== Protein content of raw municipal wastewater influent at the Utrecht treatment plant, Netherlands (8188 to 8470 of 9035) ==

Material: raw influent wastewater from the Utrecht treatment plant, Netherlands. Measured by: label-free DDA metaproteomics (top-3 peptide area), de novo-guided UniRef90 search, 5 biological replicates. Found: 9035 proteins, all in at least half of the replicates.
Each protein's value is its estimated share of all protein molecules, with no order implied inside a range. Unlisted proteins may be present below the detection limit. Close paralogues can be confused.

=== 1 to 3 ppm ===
- 25483153, Translation elongation factor EF-2 subunit from Medicago truncatula
- A0A0M4GY75, Dihydrolipoyllysine-residue succinyltransferase component of 2-oxoglutarate dehydrogenase complex
- A0A0Q7FT22, Adenosylhomocysteinase
- A0A0S8KY27, Chaperonin GroEL
- A0A133SKF4, Large ribosomal subunit protein bL12
- A0A134BZL5, SusD family protein
- A0A143B6P4, Glyceraldehyde-3-phosphate dehydrogenase
- A0A143YR43, Large ribosomal subunit protein bL25
- A0A1B3PJA2, Alkyl hydroperoxide reductase C
- A0A1B3PN76, Acyl-CoA dehydrogenase
- A0A1B8WXU5, Large ribosomal subunit protein bL12
- A0A1G5E0G8, Rubrerythrin
- A0A1I5H368, Small ribosomal subunit protein uS11
- A0A1K1LNR4, TonB-linked outer membrane protein SusC/RagA family
- A0A239RKG9, Membrane fusion protein multidrug efflux system
- A0A255SX16, SusC/RagA family protein
- A0A255THS9, SusC/RagA family protein
- A0A291TET1, Maltoporin
- A0A2A5C2Y2, Elongation factor Tu
- A0A2E7L928, Inosine-5'-monophosphate dehydrogenase
- A0A2G6R5R6, Sulfite dehydrogenase
- A0A2N4XTG7, Chaperonin GroEL
- A0A2N6FFL9, Chaperonin GroEL
- A0A2W1JW14, DNA-directed RNA polymerase subunit beta
- A0A316P8V2, Fumarate hydratase class I
- A0A316Q6D1, Fructose-1 6-bisphosphate aldolase class II
- A0A318A162, Aconitate hydratase B
- A0A349ZUH7, Reverse rubrerythrin
- A0A356VXS2, Chaperonin GroEL
- A0A3B9MVS1, Acetyl-CoA acetyltransferase
- A0A3D2EH48, 3-hydroxybutyryl-CoA dehydrogenase
- A0A3D3MQ45, Reactive intermediate/imine deaminase
- A0A3D4XCC9, LacI family transcriptional regulator
- A0A3Q7HK00, Patatin from Solanum lycopersicum
- A0A3R8WBF8, NADH-quinone oxidoreductase subunit F
- A0A413HZU7, Triosephosphate isomerase
- A0A413I0M6, L-fucose isomerase
- A0A494TBN9, Nitroreductase
- A0A4R0EZL9, Acetyl-CoA C-acetyltransferase
- A0A4V3S0D0, Flagellin
- A0A522JCD6, Elongation factor G
- A0A522SKR1, Small ribosomal subunit protein bS1
- A0A6C0TT97, Nitrous-oxide reductase
- A0A6N9P8G7, Pyruvate:ferredoxin oxidoreductase
- A0A6S6XFH8, Elongation factor Tu
- A0A7G8VZN1, Phasin family protein
- A0A7K1X3A5, NADH-quinone oxidoreductase subunit F
- A0A7S5C4Z7, IGH c3579_heavy_IGHV4-59B_IGHD6-13_IGHJ4 from Homo sapiens
- A0A7U6KIV9, Rubrerythrin
- A0A7W2FVU9, 2 3 4 5-tetrahydropyridine-2 6-dicarboxylate N-succinyltransferase
- A0A7X8W856, Large ribosomal subunit protein uL5
- A0A847YK79, ATP synthase subunit alpha
- A0A8B4NB40, Acyl-CoA dehydrogenase
- A0A8D0I2X7, Superoxide dismutase
- A0A920YPL9, Hydroxylamine reductase
- A0A927TT44, Acetyl-CoA acetyltransferase
- A0A927TZJ6, Glyceraldehyde-3-phosphate dehydrogenase
- A0A927Z9U3, Pyruvate kinase
- A0A928F3Z6, D-galactose/methyl-galactoside binding periplasmic protein MglB
- A0A928FNT4, Small ribosomal subunit protein uS3
- A0A928JK76, Formate acetyltransferase
- A0A928M0X8, Elongation factor Tu
- A0A928MW13, Class II fructose-1 6-bisphosphate aldolase
- A0A928PAX8, Fructose-bisphosphate aldolase
- A0A932L0Y4, Chaperonin GroEL
- A0A935SI34, Chaperonin GroEL
- A0A941ZFW4, Aconitate hydratase B
- A0A949PUD7, 60 kDa chaperonin
- A0AA46KH59, Long-chain fatty acid transporter
- A0AA95E2J0, Aconitate hydratase B
- ADJ77_01645, TonB-dependent receptor from Prevotella fusca
- ALO79_01374, GMP synthase [glutamine-hydrolyzing] from Pseudomonas syringae
- ALQ39_100721, Isocitrate lyase from Pseudomonas amygdali
- argG, Argininosuccinate synthase from Trichococcus ilyis
- atpA, ATP synthase subunit alpha from Clostridium ljungdahlii
- atpB, V-type ATP synthase beta chain from Isobaculum melis
- atpD, ATP synthase subunit beta from Paracidovorax citrulli
- B0174_04110, Cytochrome C from Arcobacter caeni
- B0174_05355, Peptidase S41 from Arcobacter caeni
- Bacsa_0016, NifU-related domain containing protein from Phocaeicola salanitronis
- BDD18_2014, Ferritin from Acidovorax temperans
- BEI59_06110, Tryptophanase from Eisenbergiella tayi
- bfr, Bacterioferritin from Alicycliphilus denitrificans
- bgla_2g27370, Catalase from Burkholderia gladioli
- C0099_09540, Beta-ketoacyl-ACP reductase from Pseudazoarcus pumilus
- C6570_11295, Branched chain amino acid ABC transporter substrate-binding protein from Ottowia oryzae
- CAL30_06715, Elongation factor Tu from Megasphaera hutchinsoni
- cdhC, CO-methylating acetyl-CoA synthase from Candidatus Blautia faecigallinarum
- CJ669_01460, succinate dehydrogenase from Aliarcobacter cryaerophilus
- CJ670_10345, Major outer membrane protein from Aliarcobacter cryaerophilus
- Clopa_4744, Cold shock protein from Clostridium pasteurianum
- CRV06_12420, Cytochrome b from Halarcobacter anaerophilus
- ctpA, Carboxyl-terminal protease family protein from Arcobacter acticola
- D3Z33_04645, BMC domain-containing protein from Senegalia massiliensis
- D4CR64, Phosphoenolpyruvate carboxykinase (ATP)
- D7V21_15880, Heat resistance protein YfdX1 from Acinetobacter guerrae
- DEO72_LG10g1811, Elongation factor 2 from Vigna unguiculata
- DLEC2, Leucoagglutinating phytohemagglutinin from Phaseolus vulgaris
- dnaK, Chaperone protein DnaK from Flavobacterium piscinae
- echA8_1, Enoyl-CoA hydratase from Anaerostipes hadrus
- eno, Enolase from Aureibaculum algae
- eno_2, Enolase from Roseburia faecis
- EV674_12158, Phasin family protein from Simplicispira metamorpha
- F0Z0I8, Periplasmic binding protein/LacI transcriptional regulator
- F7D31_02265, Uncharacterized protein from Segatella copri
- F994_01963, PBP domain-containing protein from Acinetobacter bohemicus
- FHS24_000935, Opacity protein-like surface antigen from Psychrobacter luti
- fucA_1, L-fuculose phosphate aldolase from Clostridium scindens
- fus, Elongation factor G from Streptococcus pyogenes
- FYJ72_02125, SusC/RagA family TonB-linked outer membrane protein from Segatella copri
- FYJ73_12025, SusC/RagA family TonB-linked outer membrane protein from Hallella mizrahii
- gap, Glyceraldehyde-3-phosphate dehydrogenase from Phocaeicola vulgatus
- gap, Glyceraldehyde-3-phosphate dehydrogenase from Denitrobaculum tricleocarpae
- gapA, Glyceraldehyde-3-phosphate dehydrogenase from Halobacillus halophilus
- gdhA_1, Glutamate dehydrogenase from Acinetobacter johnsonii
- GH754_13430, Cold-shock protein from Salinibacillus xinjiangensis
- gltA, Citrate synthase from Malaciobacter marinus
- GOBAR_AA34787, Tr-type G domain-containing protein from Gossypium barbadense
- groEL, Chaperonin GroEL from Lachnospira eligens
- GSBLH_T00003686001, Uncharacterized protein from Blastocystis hominis
- HMPREF1536_05385, GGGtGRT protein from Parabacteroides gordonii
- HMPREF9151_01571, Serine--tRNA ligase from Hoylesella saccharolytica
- HMPREF9429_01527, SLH domain-containing protein from Megasphaera micronuciformis
- HNP48_003540, Elongation factor Tu from Acidovorax soli
- IAA55_05190, Elongation factor G from Candidatus Pullilachnospira gallistercoris
- ilvC, Ketol-acid reductoisomerase (NADP(+)) from Veillonella montpellierensis
- ilvC, Acetohydroxy-acid isomeroreductase from Empedobacter brevis
- infB, Translation initiation factor IF-2 from Malaciobacter pacificus
- iolC_2, 5-dehydro-2-deoxygluconokinase from Faecalibacterium prausnitzii
- IP97_02235, Outer membrane protein from Flavobacterium cheniae
- JEQ12_002809, SWI/SNF-related matrix-associated actin-dependent regulator of chromatin subfamily E member 1 from Ovis aries
- JEQ12_011382, Troponin I fast skeletal muscle from Ovis aries
- kbl, 2-amino-3-ketobutyrate coenzyme A ligase from Phocaeicola vulgatus
- KVP70_26705, Nitrous-oxide reductase from Duganella violaceipulchra
- LD38_06345, Flagellin from Agathobacter rectalis
- lnpD, UDP-glucose 4-epimerase from Bacteroides intestinalis
- LOC100788357, Tr-type G domain-containing protein from Glycine max
- LOC106773497, Beta-conglycinin beta chain-like from Vigna radiata
- LOC107325835, Keratin type II cytoskeletal 5 from Coturnix japonica
- LOC113847608, Pyruvate phosphate dikinase from Abrus precatorius
- LOS1, Elongation factor 2 from Mucuna pruriens
- lysS, Lysine--tRNA ligase from Prevotella brunnea
- lysS, Lysine--tRNA ligase from Segatella copri
- metK, S-adenosylmethionine synthase from Zoogloea ramigera
- MG293_004668, Carbamoyl-phosphate synthase 1 from Ovis ammon
- MG293_020122, Troponin I, cardiac muscle from Ovis ammon
- mmgC_3, Acyl-CoA dehydrogenase from Acinetobacter baumannii
- MYH1, Myosin-1 from Homo sapiens
- ndk, Nucleoside diphosphate kinase from Agitococcus lubricus
- nifJ, Pyruvate:ferredoxin (Flavodoxin) oxidoreductase from Xylanibacter ruminicola
- nifJ1, Pyruvate:ferredoxin oxidoreductase from [Clostridium] cellulosi
- nosZ, Nitrous oxide reductase from Malaciobacter marinus
- nuoF, NADH-quinone oxidoreductase subunit F from Cloacibacterium normanense
- pckA, Phosphoenolpyruvate carboxykinase (ATP) from Bergeyella cardium
- Pcryo_2292, Thioredoxin from Psychrobacter cryohalolentis
- pgi, Glucose-6-phosphate isomerase from Phocaeicola vulgatus
- pgk, Phosphoglycerate kinase from Kineothrix alysoides
- pgk, Phosphoglycerate kinase from Tannerella forsythia
- phaB_1, Acetoacetyl-CoA reductase from Paraburkholderia domus
- phbB, Acetoacetyl-CoA reductase from Comamonas denitrificans
- ppdK, Pyruvate phosphate dikinase from [Clostridium] leptum
- ppdK, Pyruvate phosphate dikinase from Vescimonas fastidiosa
- pstS, Phosphate-binding protein PstS from Candidatus Symbiobacter mobilis CR
- PsycPRwf_1448, Isocitrate lyase from Psychrobacter sp.
- purC, Phosphoribosylaminoimidazole-succinocarboxamide synthase from Prevotella brunnea
- Q12B65, Phasin
- Q3BD84, Putative 21 kDa trypsin inhibitor from Theobroma microcarpum
- Q73A0000_13975, SusC/RagA family TonB-linked outer membrane protein from Kaistella flava
- R6UFL8, Chaperone protein DnaK
- R6YFY3, Putative outer membrane protein
- RM51_05325, RagB/SusD domain-containing protein from Chryseobacterium taiwanense
- rplA, Large ribosomal subunit protein uL1 from Polynucleobacter kasalickyi
- rplC, Large ribosomal subunit protein uL3 from Pseudomonas syringae
- rplF, Large ribosomal subunit protein uL6 from Brachymonas denitrificans
- rplK, Large ribosomal subunit protein uL11 from Subdoligranulum variabile
- rplO, Large ribosomal subunit protein uL15 from Parabacteroides chartae
- rplP, Large ribosomal subunit protein uL16 from Arcobacter sp. AZ-2023
- rpmA, Large ribosomal subunit protein bL27 from Streptococcus pneumoniae
- rpmE, Large ribosomal subunit protein bL31 from Arcobacter acticola
- rpoB, DNA-directed RNA polymerase subunit beta from Kingella potus
- rprY, Transcriptional regulatory protein RprY from Segatella oris
- rpsA, 30S ribosomal protein S1 from Segatella buccae
- rpsC, Small ribosomal subunit protein uS3 from Ruminococcus bovis
- rpsE, Small ribosomal subunit protein uS5 from uncultured Bacteroides sp. Rifle_16ft_4_minimus_26618
- RUMCAL_00888, Uncharacterized protein from Ruminococcus callidus
- SAMN05216375_11652, Glutamine synthetase from Trichococcus ilyis
- SAMN05216462_0817, TonB-linked outer membrane protein SusC/RagA family from Xylanibacter ruminicola
- SAMN05216463_10920, TonB-linked outer membrane protein SusC/RagA family from Xylanibacter ruminicola
- SAMN05660493_01233, Glycosyl-hydrolase 97 C-terminal oligomerisation from Epilithonimonas bovis
- sdhA, Succinate dehydrogenase or fumarate reductase flavoprotein subunit from Segatella buccae
- SLC25A6, ADP/ATP translocase 3 from Homo sapiens
- ST44_01530, Transcriptional regulator from Prevotella pectinovora
- sucD, Succinate--CoA ligase from Pseudomonas syringae
- tkt, transketolase from Bifidobacterium adolescentis
- TNNI2, Troponin I, fast skeletal muscle from Homo sapiens
- tpiA, Triosephosphate isomerase from Streptomyces turgidiscabies
- tpiA, Triosephosphate isomerase from Hoylesella timonensis
- trxA, Thioredoxin from Psychrobacter arcticus
- tsaA, Alkyl hydroperoxide reductase C from Leclercia adecarboxylata
- tsaA, Alkyl hydroperoxide reductase C from Salmonella enterica
- tuf, Elongation factor Tu from Desulfuromonas acetoxidans
- U2JG15, Lysine--tRNA ligase
- U2SQW2, Enolase
- UniRef100_UPI000D01A6E6, 50S ribosomal protein L1
- UniRef100_UPI001495EF91, fimbrial protein
- UniRef100_UPI001B4B5C55, phosphoenolpyruvate carboxykinase (ATP)
- UniRef90_UPI0002BCBD66, patatin-08-like
- UniRef90_UPI0003804267, bifunctional acetaldehyde-CoA/alcohol dehydrogenase
- UniRef90_UPI00041DBC59, nitrate reductase subunit alpha
- UniRef90_UPI0004249371, outer membrane beta-barrel protein
- UniRef90_UPI000488E5FD, SusC/RagA family TonB-linked outer membrane protein
- UniRef90_UPI0006690B97, transaldolase family protein
- UniRef90_UPI0007C6E586, catalase
- UniRef90_UPI00082713B7, flagellin Hag
- UniRef90_UPI000D000A19, catalase
- UniRef90_UPI000E26A895, type I glyceraldehyde-3-phosphate dehydrogenase
- UniRef90_UPI000EAC3E27, porin
- UniRef90_UPI0010C934DF, Immunoglobulin gamma-4 heavy chain
- UniRef90_UPI0010FCDF18, peroxiredoxin C
- UniRef90_UPI001178A803, excinuclease ABC subunit UvrA
- UniRef90_UPI00136D28DE, catalase
- UniRef90_UPI00140C0650, outer membrane beta-barrel protein
- UniRef90_UPI001420498F, catalase
- UniRef90_UPI00163EE49E, catalase
- UniRef90_UPI00163F2328, catalase
- UniRef90_UPI00163F5E19, catalase
- UniRef90_UPI00163FE30D, catalase
- UniRef90_UPI00164101A1, catalase
- UniRef90_UPI001641A377, catalase
- UniRef90_UPI001654710C, type I glyceraldehyde-3-phosphate dehydrogenase
- UniRef90_UPI00166AAD5D, TonB-dependent receptor
- UniRef90_UPI001906FDB6, phosphopyruvate hydratase
- UniRef90_UPI00193116F5, DH898.1 light chain
- UniRef90_UPI001966CF18, flagellin
- UniRef90_UPI001A9A7238, troponin I fast skeletal muscle isoform X1
- UniRef90_UPI001C440188, 50S ribosomal protein L3
- UniRef90_UPI001C6E3825, translation elongation factor Ts
- UniRef90_UPI001C9442C6, SEC10/PgrA surface exclusion domain-containing protein
- UniRef90_UPI001CF2285F, SusC/RagA family TonB-linked outer membrane protein
- UniRef90_UPI001CFBEC32, ATP synthase subunit beta mitochondrial
- UniRef90_UPI001D032D49, hypothetical protein
- UniRef90_UPI001F01E2E0, NADH-quinone oxidoreductase subunit NuoF
- UniRef90_UPI001F10D3C3, flagellin
- UniRef90_UPI00201F8CB0, glycerol kinase GlpK
- UniRef90_UPI002041127D, NADH peroxidase
- UniRef90_UPI0021B4FB0A, flagellin
- UniRef90_UPI0021C89B78, peroxiredoxin C
- UniRef90_UPI0022541585, NADP-specific glutamate dehydrogenase
- UniRef90_UPI0023649DCD, catalase
- UniRef90_UPI0023810159, cold-shock protein
- UniRef90_UPI0023E35DF7, TAT-dependent nitrous-oxide reductase
- UniRef90_UPI0023F8EE4D, ketol-acid reductoisomerase
- UniRef90_UPI002557F970, BT_3928 family protein
- UniRef90_UPI00257A3BA1, Ldh family oxidoreductase
- UniRef90_UPI0025B903E5, flagellin
- UniRef90_UPI0025F0C89D, molecular chaperone DnaK
- UniRef90_UPI00260733B4, phosphoenolpyruvate carboxykinase (ATP)
- UniRef90_UPI002615378F, porin
- UniRef90_UPI00265D55E8, NADP-dependent malic enzyme
- UniRef90_UPI00266521A1, alpha-amylase family glycosyl hydrolase
- UniRef90_UPI00266C1295, hydroxylamine reductase
- UniRef90_UPI0026DCC43B, ABC transporter substrate-binding protein
- UniRef90_UPI00271E371E, pilin
- UniRef90_UPI00273BFFDA, outer membrane protein transport protein
- UniRef90_UPI0027D24F1C, alpha-amylase family glycosyl hydrolase
- UniRef90_UPI00284E013A, molecular chaperone DnaK
- UniRef90_UPI0028A7CEFF, 50S ribosomal protein L15
- UniRef90_UPI00294B2170, DUF5114 domain-containing protein
- UniRef90_UPI002953901F, class II fructose-bisphosphate aldolase
- UniRef90_UPI0029AA4179, NAD(P)H-dependent oxidoreductase
- UniRef90_UPI002AA8510F, phosphoenolpyruvate carboxykinase (ATP)
- UniRef90_UPI002C3FE197, elongation factor G
- UniRef90_UPI002D1FBBE2, TonB-dependent siderophore receptor
- UniRef90_UPI002D766360, glutelin type-B 2-like
- UniRef90_UPI002D7F0A06, fucose isomerase
- UniRef90_UPI002E24B786, RagB/SusD family nutrient uptake outer membrane protein
- UniRef90_UPI002FE0E8C8, catalase
- UniRef90_UPI002FE1DDCF, glucose-6-phosphate isomerase
- UniRef90_UPI00307B54DD, Hsp70 family protein
- uvrA, UvrABC system protein A from Clostridium isatidis
- W5P118, Troponin I fast skeletal muscle
- xylA, Xylose isomerase from Candidatus Bacteroides merdipullorum
- yfkN, Trifunctional nucleotide phosphoesterase protein YfkN from Faecalibacterium prausnitzii